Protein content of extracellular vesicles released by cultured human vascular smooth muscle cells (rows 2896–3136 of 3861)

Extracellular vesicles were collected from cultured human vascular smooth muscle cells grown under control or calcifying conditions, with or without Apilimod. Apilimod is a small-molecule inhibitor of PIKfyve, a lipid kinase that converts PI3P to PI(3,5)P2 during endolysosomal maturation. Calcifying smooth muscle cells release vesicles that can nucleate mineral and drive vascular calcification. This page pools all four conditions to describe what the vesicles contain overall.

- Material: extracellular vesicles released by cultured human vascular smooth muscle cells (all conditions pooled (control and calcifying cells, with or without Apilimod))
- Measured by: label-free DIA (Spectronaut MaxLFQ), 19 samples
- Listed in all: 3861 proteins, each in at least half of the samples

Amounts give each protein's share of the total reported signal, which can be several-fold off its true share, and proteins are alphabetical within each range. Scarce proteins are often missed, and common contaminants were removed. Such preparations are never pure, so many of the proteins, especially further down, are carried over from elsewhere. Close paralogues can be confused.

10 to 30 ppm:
- ATP-binding cassette sub-family D member 3 (ABCD3); known location: peroxisome
- Double-stranded RNA-specific adenosine deaminase (ADAR); known location: cytoplasm and nucleus
- ADP-ribosylhydrolase ARH3 (ADPRS); known location: nucleus and cytoplasm
- Delta-aminolevulinic acid dehydratase (ALAD); known location: cytoplasm and cytosol
- Aldehyde dehydrogenase family 3 member B1 (ALDH3B1); known location: cell membrane
- Chitobiosyldiphosphodolichol beta-mannosyltransferase (ALG1); known location: endoplasmic reticulum
- Anaphase-promoting complex subunit 7 (ANAPC7); known location: cytoplasm and cytoskeleton
- Ankyrin repeat and KH domain-containing protein 1 (ANKHD1); known location: cytoplasm
- DCC-interacting protein 13-beta (APPL2); known location: early endosome membrane and nucleus
- Arf-GAP with Rho-GAP domain, ANK repeat and PH domain-containing protein 1 (ARAP1); known location: cytoplasm and Golgi
- Rho GTPase-activating protein 18 (ARHGAP18); known location: cytoplasm
- Rho GTPase-activating protein 35 (ARHGAP35); known location: cytoplasm and cytoskeleton
- Rho guanine nucleotide exchange factor 6 (ARHGEF6); known location: cell projection and lamellipodium
- ADP-ribosylation factor-like protein 5B (ARL5B)
- Armadillo repeat-containing X-linked protein 1 (ARMCX1); known location: mitochondrion
- Histone chaperone ASF1A (ASF1A); known location: nucleus
- Outer mitochondrial transmembrane helix translocase (ATAD1); known location: mitochondrion and peroxisome
- Autophagy-related protein 9A (ATG9A); known location: preautophagosomal structure membrane and cytoplasmic vesicle
- ATP synthase F(1) complex subunit epsilon, mitochondrial (ATP5F1E); known location: mitochondrion
- V-type proton ATPase 116 kDa subunit a 2 (ATP6V0A2); known location: cell membrane and endosome membrane
- Beta-1,4-galactosyltransferase 1 (B4GALT1); known location: Golgi and cell membrane
- Tyrosine-protein kinase BAZ1B (BAZ1B); known location: nucleus
- Basal cell adhesion molecule (BCAM); known location: cell membrane
- Bcl-2-like protein 1 (BCL2L1); known location: mitochondrion and cytoplasmic vesicle
- Bcl-2-like protein 13 (BCL2L13); known location: mitochondrion and nucleus
- Protein bicaudal D homolog 2 (BICD2); known location: Golgi and cytoplasm
- BH3-interacting domain death agonist (BID); known location: cytoplasm and mitochondrion
- Probable cysteine--tRNA ligase, mitochondrial (CARS2); known location: mitochondrion
- Caspase-4 (CASP4); known location: cytoplasm and cytosol
- Coiled-coil domain-containing protein 25 (CCDC25); known location: cell membrane and endomembrane system
- Cell division cycle protein 23 homolog (CDC23)
- Serine/threonine-protein kinase MRCK beta (CDC42BPB); known location: cytoplasm and cell membrane
- CDK5 regulatory subunit-associated protein 3 (CDK5RAP3); known location: endoplasmic reticulum and cytoplasm
- Ceramide synthase 2 (CERS2); known location: endoplasmic reticulum
- Chitinase domain-containing protein 1 (CHID1); known location: secreted and lysosome
- Cold-inducible RNA-binding protein (CIRBP); known location: nucleus and nucleoplasm
- CCR4-NOT transcription complex subunit 9 (CNOT9); known location: nucleus and cytoplasm
- Conserved oligomeric Golgi complex subunit 4 (COG4); known location: cytoplasm and cytosol
- Conserved oligomeric Golgi complex subunit 5 (COG5); known location: cytoplasm and cytosol
- COMM domain-containing protein 5 (COMMD5); known location: cytoplasm and nucleus
- COMM domain-containing protein 6 (COMMD6); known location: nucleus and cytoplasm
- Coatomer subunit zeta-2 (COPZ2); known location: cytoplasm and endoplasmic reticulum
- Coronin-7 (CORO7); known location: Golgi and cytoplasmic vesicle
- Protein disulfide isomerase CRELD2 (CRELD2); known location: endoplasmic reticulum
- Casein kinase I isoform alpha (CSNK1A1); known location: cytoplasm and cytoskeleton
- Casein kinase I isoform epsilon (CSNK1E); known location: cytoplasm and nucleus
- C-terminal-binding protein 2 (CTBP2); known location: nucleus and synapse
- Growth-regulated alpha protein (CXCL1); known location: secreted
- Cytoglobin (CYGB); known location: cytoplasm and nucleus
- Cytochrome P450 20A1 (CYP20A1); known location: membrane
- Disheveled-associated activator of morphogenesis 1 (DAAM1); known location: cytoplasm and cytoskeleton
- Lariat debranching enzyme (DBR1); known location: nucleus
- Probable ATP-dependent RNA helicase DDX20 (DDX20); known location: cytoplasm and nucleus
- Derlin-2 (DERL2); known location: endoplasmic reticulum
- Dehydrogenase/reductase SDR family member 1 (DHRS1); known location: endoplasmic reticulum
- Exosome complex exonuclease RRP44 (DIS3); known location: cytoplasm and nucleus
- DnaJ homolog subfamily A member 3, mitochondrial (DNAJA3); known location: mitochondrion and cytoplasm
- DnaJ homolog subfamily C member 10 (DNAJC10); known location: endoplasmic reticulum
- Delta and Notch-like epidermal growth factor-related receptor (DNER); known location: cell membrane
- Dedicator of cytokinesis protein 1 (DOCK1); known location: cytoplasm and membrane
- Developmentally-regulated GTP-binding protein 1 (DRG1); known location: nucleus and cytoplasm
- 3-beta-hydroxysteroid-Delta(8),Delta(7)-isomerase (EBP); known location: endoplasmic reticulum and nucleus
- EH domain-binding protein 1-like protein 1 (EHBP1L1); known location: endosome
- Eukaryotic translation initiation factor 4E-binding protein 1 (EIF4EBP1); known location: cytoplasm and nucleus
- ELMO domain-containing protein 2 (ELMOD2)
- Epithelial membrane protein 3 (EMP3); known location: membrane
- Protein enabled homolog (ENAH); known location: cytoplasm and cytoskeleton
- Epidermal growth factor receptor substrate 15 (EPS15); known location: cytoplasm and cell membrane
- Epidermal growth factor receptor kinase substrate 8-like protein 2 (EPS8L2); known location: cytoplasm and cell projection
- Oxaloacetate tautomerase FAHD1, mitochondrial (FAHD1); known location: mitochondrion and cytoplasm
- Protein FAM91A1 (FAM91A1); known location: Golgi and cytoplasmic vesicle
- F-box/LRR-repeat protein 20 (FBXL20); known location: cytoplasm
- Cyclin-G-associated kinase (GAK); known location: cytoplasm and perinuclear region
- Golgi to ER traffic protein 4 homolog (GET4); known location: cytoplasm and cytosol
- Glucose-induced degradation protein 8 homolog (GID8); known location: cytoplasm and nucleus
- Gap junction gamma-1 protein (GJC1); known location: cell membrane and cell junction
- Alpha-galactosidase A (GLA); known location: lysosome
- Glomulin (GLMN)
- Guanine nucleotide-binding protein subunit alpha-12 (GNA12); known location: cell membrane and lateral cell membrane
- Guanine nucleotide-binding protein G(I)/G(S)/G(O) subunit gamma-11 (GNG11); known location: cell membrane
- Gasdermin-D (GSDMD); known location: cytoplasm and cytosol
- General transcription factor II-I (GTF2I); known location: cytoplasm and nucleus
- Very-long-chain (3R)-3-hydroxyacyl-CoA dehydratase 2 (HACD2); known location: endoplasmic reticulum
- Histone acetyltransferase type B catalytic subunit (HAT1); known location: nucleus and mitochondrion
- Heme-binding protein 2 (HEBP2); known location: cytoplasm and mitochondrion
- HLA class II histocompatibility antigen, DR alpha chain (HLA-DRA); known location: cell membrane and endoplasmic reticulum
- Non-histone chromosomal protein HMG-14 (HMGN1); known location: nucleus and cytoplasm
- HCLS1-binding protein 3 (HS1BP3)
- 3-keto-steroid reductase/17-beta-hydroxysteroid dehydrogenase 7 (HSD17B7); known location: endoplasmic reticulum
- Heat shock 70 kDa protein 12A (HSPA12A); known location: cytoplasm and nucleus
- Huntingtin (HTT); known location: cytoplasm and nucleus
- Interferon alpha/beta receptor 1 (IFNAR1); known location: cell membrane and late endosome
- Interleukin-17 receptor A (IL17RA); known location: cell membrane and secreted
- Integrin-linked kinase-associated serine/threonine phosphatase 2C (ILKAP); known location: cytoplasm
- 2-hydroxyacyl-CoA lyase 2 (ILVBL); known location: endoplasmic reticulum
- Phosphatidylinositol 3,4,5-trisphosphate 5-phosphatase 2 (INPPL1); known location: cytoplasm and cytosol
- Importin-11 (IPO11); known location: cytoplasm and nucleus
- Inositol 1,4,5-trisphosphate-gated calcium channel ITPR3 (ITPR3); known location: endoplasmic reticulum and cytoplasmic vesicle
- E3 ubiquitin-protein ligase KCMF1 (KCMF1); known location: cytoplasm and late endosome
- Kinesin-like protein KIF13B (KIF13B); known location: cytoplasm and cytoskeleton
- Kinesin light chain 2 (KLC2); known location: cytoplasm and cytoskeleton
- Kinesin light chain 4 (KLC4); known location: cytoplasm and cytoskeleton
- Importin subunit alpha-3 (KPNA4); known location: cytoplasm and nucleus
- Leucine--tRNA ligase, mitochondrial (LARS2); known location: mitochondrion
- Leucine-rich repeat-containing G-protein coupled receptor 4 (LGR4); known location: cell membrane
- Volume-regulated anion channel subunit LRRC8E (LRRC8E); known location: cell membrane and endoplasmic reticulum
- Leucine zipper protein 1 (LUZP1); known location: cytoplasm and cytoskeleton
- MAP kinase-activated protein kinase 2 (MAPKAPK2); known location: cytoplasm and nucleus
- Melanotransferrin (MELTF); known location: cell membrane
- Alpha-1,6-mannosyl-glycoprotein 2-beta-N-acetylglucosaminyltransferase (MGAT2); known location: Golgi
- [F-actin]-monooxygenase MICAL3 (MICAL3); known location: cytoplasm and cell cortex
- Misshapen-like kinase 1 (MINK1); known location: cytoplasm and postsynaptic density
- Interstitial collagenase (MMP1); known location: secreted and extracellular space
- Molybdopterin synthase sulfur carrier subunit (MOCS2); known location: cytoplasm and cytosol
- Protein MON2 homolog (MON2); known location: early endosome membrane
- Methylthioribose-1-phosphate isomerase (MRI1); known location: nucleus and cytoplasm
- Large ribosomal subunit protein uL1m (MRPL1); known location: mitochondrion
- Large ribosomal subunit protein uL18m (MRPL18); known location: mitochondrion
- Large ribosomal subunit protein bL19m (MRPL19); known location: mitochondrion
- Large ribosomal subunit protein uL22m (MRPL22); known location: mitochondrion
- Small ribosomal subunit protein mS22 (MRPS22); known location: mitochondrion
- Small ribosomal subunit protein bS6m (MRPS6); known location: mitochondrion
- NADH-ubiquinone oxidoreductase chain 4 (MT-ND4); known location: mitochondrion
- Phosphatidylinositol-3,5-bisphosphate 3-phosphatase MTMR6 (MTMR6); known location: cytoplasm and endoplasmic reticulum
- SH2/SH3 adapter protein NCK1 (NCK1); known location: cytoplasm and endoplasmic reticulum
- NADH dehydrogenase [ubiquinone] 1 alpha subcomplex subunit 8 (NDUFA8); known location: mitochondrion
- NADH dehydrogenase [ubiquinone] iron-sulfur protein 7, mitochondrial (NDUFS7); known location: mitochondrion
- NADH dehydrogenase [ubiquinone] flavoprotein 1, mitochondrial (NDUFV1); known location: mitochondrion
- Nuclear factor NF-kappa-B p105 subunit (NFKB1); known location: cytoplasm and nucleus
- H/ACA ribonucleoprotein complex subunit 2 (NHP2); known location: nucleus and nucleolus
- 60S ribosomal export protein NMD3 (NMD3); known location: cytoplasm and nucleus
- Nucleoplasmin-3 (NPM3); known location: nucleus and nucleolus
- Atrial natriuretic peptide receptor 2 (NPR2); known location: cell membrane
- Nuclear receptor-binding factor 2 (NRBF2); known location: nucleus and cytoplasm
- Nuclear pore complex protein Nup88 (NUP88); known location: nucleus and nuclear pore complex
- Opioid growth factor receptor (OGFR); known location: cytoplasm and nucleus
- UDP-N-acetylglucosamine--peptide N-acetylglucosaminyltransferase 110 kDa subunit (OGT); known location: nucleus and cytoplasm
- Osteopetrosis-associated transmembrane protein 1 (OSTM1); known location: lysosome
- Endoplasmic reticulum protein SC65 (P3H4); known location: endoplasmic reticulum
- Pantothenate kinase 2, mitochondrial (PANK2); known location: mitochondrion and nucleus
- PRKC apoptosis WT1 regulator protein (PAWR); known location: cytoplasm and nucleus
- Pyruvate carboxylase, mitochondrial (PC); known location: mitochondrion
- Protocadherin-1 (PCDH1); known location: cell junction and cell membrane
- Protocadherin-18 (PCDH18); known location: cell membrane
- Protocadherin gamma-B4 (PCDHGB4); known location: cell membrane
- Protocadherin gamma-B5 (PCDHGB5); known location: cell membrane
- PEST proteolytic signal-containing nuclear protein (PCNP); known location: nucleus
- Prenylcysteine oxidase 1-like (PCYOX1L); known location: secreted
- Programmed cell death 1 ligand 2 (PDCD1LG2); known location: secreted and endomembrane system
- Phosphoglycerate kinase 2 (PGK2); known location: cytoplasm
- Glucose 1,6-bisphosphate synthase (PGM2L1); known location: cytoplasm and cytosol
- Phosphatidylinositol 3-kinase regulatory subunit alpha (PIK3R1)
- Phosphatidylinositol 5-phosphate 4-kinase type-2 beta (PIP4K2B); known location: endoplasmic reticulum and cell membrane
- Pleckstrin homology domain-containing family F member 1 (PLEKHF1); known location: nucleus and cytoplasm
- Myelin proteolipid protein (PLP1); known location: cell membrane and myelin membrane
- Protein O-glucosyltransferase 2 (POGLUT2); known location: endoplasmic reticulum
- DNA-directed RNA polymerases I and III subunit RPAC1 (POLR1C); known location: nucleus and nucleolus
- Ribonuclease P protein subunit p29 (POP4); known location: nucleus and nucleolus
- Amidophosphoribosyltransferase (PPAT)
- Platelet basic protein (PPBP); known location: secreted
- protein-serine/threonine phosphatase (PPP3CC)
- Serine/threonine-protein phosphatase 6 regulatory subunit 3 (PPP6R3); known location: cytoplasm and nucleus
- Lysosomal Pro-X carboxypeptidase (PRCP); known location: lysosome
- U4/U6 small nuclear ribonucleoprotein Prp4 (PRPF4); known location: nucleus
- 26S proteasome non-ATPase regulatory subunit 10 (PSMD10); known location: cytoplasm and nucleus
- Phosphoserine phosphatase (PSPH); known location: cytoplasm and cytosol
- Phosphatidylinositol 3,4,5-trisphosphate 3-phosphatase and dual-specificity protein phosphatase PTEN (PTEN); known location: cytoplasm and nucleus
- Prostaglandin G/H synthase 2 (PTGS2); known location: microsome membrane and endoplasmic reticulum
- Tyrosine-protein phosphatase non-receptor type 9 (PTPN9); known location: cytoplasm
- Nicotinate-nucleotide pyrophosphorylase [carboxylating] (QPRT)
- Sulfhydryl oxidase 2 (QSOX2); known location: membrane and secreted
- Ras-related protein Rab-6A (RAB6A); known location: Golgi and cytoplasmic vesicle
- Rab GTPase-binding effector protein 2 (RABEP2); known location: cytoplasm and early endosome
- UV excision repair protein RAD23 homolog A (RAD23A); known location: nucleus
- Splicing factor 45 (RBM17); known location: nucleus
- E3 ubiquitin-protein ligase RNF114 (RNF114); known location: cytoplasm and nucleus
- E3 ubiquitin-protein ligase RNF167 (RNF167); known location: lysosome and endosome membrane
- Retrotransposon Gag-like protein 8C (RTL8C/RTL8A)
- Sterile alpha motif domain-containing protein 9 (SAMD9); known location: cytoplasm
- Protein adenylyltransferase SelO, mitochondrial (SELENOO); known location: mitochondrion
- Selenide, water dikinase 1 (SEPHS1); known location: cell membrane and nucleus
- Septin-6 (SEPTIN6); known location: cytoplasm and cytoskeleton
- Serine incorporator 5 (SERINC5); known location: cell membrane and cytoplasm
- Splicing factor 3B subunit 6 (SF3B6); known location: nucleus
- Phosphatidylcholine:ceramide cholinephosphotransferase 1 (SGMS1); known location: Golgi
- NAD-dependent protein deacetylase sirtuin-2 (SIRT2); known location: nucleus and cytoplasm
- Solute carrier family 23 member 2 (SLC23A2); known location: cell membrane
- Mitochondrial glutamate carrier 1 (SLC25A22); known location: mitochondrion
- Metal cation symporter ZIP8 (SLC39A8); known location: cell membrane and lysosome
- Y+L amino acid transporter 2 (SLC7A6); known location: cell membrane
- Nonsense-mediated mRNA decay factor SMG9 (SMG9)
- SNARE-associated protein Snapin (SNAPIN); known location: membrane and cytoplasm
- Vinexin (SORBS3); known location: cell junction and cytoplasm
- Cytospin-A (SPECC1L); known location: cytoplasm and cytoskeleton
- Signal peptide peptidase-like 2B (SPPL2B); known location: cell membrane and Golgi
- Sepiapterin reductase (SPR); known location: cytoplasm
- Squalene monooxygenase (SQLE); known location: microsome membrane and endoplasmic reticulum
- StAR-related lipid transfer protein 3 (STARD3); known location: late endosome membrane
- Serine/threonine-protein kinase 38-like (STK38L); known location: cytoplasm and cytoskeleton
- Syntaxin-10 (STX10); known location: Golgi
- ATP-dependent RNA helicase SUPV3L1, mitochondrial (SUPV3L1); known location: nucleus and mitochondrion
- TBC1 domain family member 2A (TBC1D2); known location: cytoplasm and cytoplasmic vesicle
- TBC1 domain family member 9B (TBC1D9B); known location: membrane
- Tubulin-specific chaperone E (TBCE); known location: cytoplasm and cytoskeleton
- Serine/threonine-protein kinase TBK1 (TBK1); known location: cytoplasm
- Transforming growth factor beta receptor type 3 (TGFBR3); known location: cell membrane and secreted
- THO complex subunit 2 (THOC2); known location: nucleus and cytoplasm
- THO complex subunit 6 (THOC6); known location: nucleus
- Transmembrane emp24 domain-containing protein 3 (TMED3); known location: endoplasmic reticulum and Golgi
- Trimeric intracellular cation channel type B (TMEM38B); known location: endoplasmic reticulum
- Tumor necrosis factor ligand superfamily member 15 (TNFSF15); known location: membrane and secreted
- Tensin-2 (TNS2); known location: cell junction and focal adhesion
- Tumor necrosis factor receptor type 1-associated DEATH domain protein (TRADD); known location: nucleus and cytoplasm
- Trafficking protein particle complex subunit 1 (TRAPPC1); known location: Golgi and endoplasmic reticulum
- Trafficking protein particle complex subunit 4 (TRAPPC4); known location: postsynaptic cell membrane and Golgi
- Tripartite motif-containing protein 3 (TRIM3); known location: cytoplasm and early endosome
- E3 ubiquitin-protein ligase TRIM47 (TRIM47); known location: cytoplasm and nucleus
- E3 ubiquitin-protein ligase TRIM56 (TRIM56); known location: cytoplasm
- Triple functional domain protein (TRIO); known location: cytoplasm and cell projection
- Transient receptor potential cation channel subfamily M member 4 (TRPM4); known location: cell membrane and endoplasmic reticulum
- Tetratricopeptide repeat protein 7B (TTC7B); known location: cytoplasm and cytosol
- Gamma-tubulin complex component 4 (TUBGCP4); known location: cytoplasm and cytoskeleton
- U2 snRNP-associated SURP motif-containing protein (U2SURP); known location: nucleus
- Ubiquitin-associated and SH3 domain-containing protein B (UBASH3B); known location: cytoplasm and nucleus
- Ubiquitin-conjugating enzyme E2 R2 (UBE2R2)
- Ubiquitin-protein ligase E3A (UBE3A); known location: cytoplasm and nucleus
- Ubiquitin conjugation factor E4 A (UBE4A); known location: cytoplasm
- Ubiquitin-like protein 4A (UBL4A); known location: cytoplasm and cytosol
- Ubiquitin-like domain-containing CTD phosphatase 1 (UBLCP1); known location: nucleus
- UBX domain-containing protein 4 (UBXN4); known location: endoplasmic reticulum and nucleus
- Ubiquitin carboxyl-terminal hydrolase isozyme L5 (UCHL5); known location: cytoplasm and nucleus
- Ubiquitin-fold modifier-conjugating enzyme 1 (UFC1)
- Spermatogenesis-defective protein 39 homolog (VIPAS39); known location: cytoplasm and cytoplasmic vesicle
- Vacuolar protein-sorting-associated protein 36 (VPS36); known location: cytoplasm and endosome
- Vacuolar protein sorting-associated protein 37B (VPS37B); known location: late endosome membrane
- Vacuolar protein sorting-associated protein 41 homolog (VPS41); known location: endosome membrane and late endosome membrane
- Wolframin (WFS1); known location: endoplasmic reticulum and cytoplasmic vesicle
- WD repeat domain phosphoinositide-interacting protein 1 (WIPI1); known location: Golgi and endosome
- Serine/threonine-protein kinase WNK1 (WNK1); known location: cytoplasm and nucleus
- Palmitoyltransferase ZDHHC13 (ZDHHC13); known location: Golgi and cytoplasmic vesicle membrane
- Zinc finger protein ZPR1 (ZPR1); known location: nucleus and nucleolus